Pomt1 (Protein O-mannosyl-transferase 1), Mus musculus

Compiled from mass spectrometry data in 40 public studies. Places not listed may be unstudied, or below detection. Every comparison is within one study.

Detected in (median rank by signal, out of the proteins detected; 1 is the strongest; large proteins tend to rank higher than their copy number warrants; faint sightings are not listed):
- round spermatids  #2500 of 6100 (2 studies, 2400 to 2700)
- embryonic fibroblasts  #3900 of 8300 (2 studies, 3000 to 4900)
- spinal cord stem cell cultures  #3100 of 4900 (1 study)
- bone marrow inflammatory monocytes  #3600 of 6700 (1 study)
- testis  #4100 of 8400 (3 studies, 3300 to 5900)
- hepatocytes  #4400 of 7700 (2 studies, 3800 to 4900)
- B16-F10 cells  #4300 of 7400 (1 study)
- stomach  #4400 of 7700 (1 study)
- colon  #5000 of 9400 (2 studies, 3300 to 6700)
- IMG microglial cells  #4800 of 7800 (2 studies, 4100 to 5500)
- liver  #4700 of 7600 (12 studies, middle half 4300 to 4900)
- retina  #4600 of 7300 (1 study)
- kidney  #5600 of 11000 (1 study)
- ovary  #5100 of 7900 (1 study)
- podocytes  #4900 of 7400 (1 study)
- CD8+ T cells  #5100 of 7700 (1 study)
- brain  #6500 of 11000 (1 study)
- MIN6 cells  #5800 of 8300 (1 study)
- glomeruli  #6700 of 9700 (1 study)

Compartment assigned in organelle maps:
- mitochondrion (UniProt gives endoplasmic reticulum)  liver

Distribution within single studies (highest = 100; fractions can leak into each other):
- liver 100, kidney 73, brain 52
- fractions of 4T1 cells: motile vesicles 100, blebbisomes 45, small extracellular vesicles 37, 2800 g pellet 28, down to large extracellular vesicles 21

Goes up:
- primary CD4+ T cells from mice transduced with an empty vector; CD3/CD28 activation for 24 h vs non-stimulated, empty vector: 2x (n=4)
- primary CD4+ T cells from mice transduced with an empty vector; CD3/CD28 activation for 48 h vs non-stimulated, empty vector: 2.6x (n=4)
- CD8+ T cells from wild-type mice; CD3/CD28 stimulation for 48 h vs not stimulated, Foxk1 knockout: quantified only in KO 48 h (n=4)
- EpCAM+ colonic epithelial cells sorted from distal colon of C57BL/6 mice; wild-type C. rodentium-attached cells (6 dpi) vs uninfected: 1.3x (n=3)
- EpCAM+ colonic epithelial cells sorted from distal colon of C57BL/6 mice; CRM12 C. rodentium-attached cells (6 dpi) vs uninfected: 1.6x (n=3)
- mouse embryonic fibroblasts and early iPSC colonies during reprogramming with Yamanaka factors; CYLD-deficient vs wild-type, day 4 of reprogramming: 1.7x (n=3)
- sorted male germ cells from mouse testis; zygotene vs leptotene spermatocytes: 1.8x (n=3)
- sorted male germ cells from mouse testis; early pachytene vs zygotene spermatocytes: 2.3x (n=3)

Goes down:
- splenic follicular B cells from mice, sorted and activated in culture with anti-IgM and IL-4 for 24 h; Myc knockout vs control: quantified only in Control (n=3)
- C2C12 mouse myotubes; T-cadherin siRNA vs control siRNA: 1.5x (n=4)
- mouse embryonic fibroblasts and early iPSC colonies during reprogramming with Yamanaka factors; day 3 vs day 0 of reprogramming, CYLD-deficient: 1.6x (n=3)
- immortalized adult-derived mouse microglial (IMG) cells; LPS (24 h) vs untreated, in Kdm5b knockout cells: 1.6x (n=3)
- allograft tumors of mouse melanoma cells grown in C57BL/6 mice; Ndufs4 knockout vs non-targeting control: 1.5x (n=4)

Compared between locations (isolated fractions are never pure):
- extracellular vesicles from mouse 4T1 breast cancer cells; MoVes vs small EVs: 2.9x higher (n=3)
- extracellular vesicles from mouse 4T1 breast cancer cells; MoVes vs large EVs: 4.2x higher (n=3)
- Mus musculus; liver vs brain: 1.9x higher (n=2)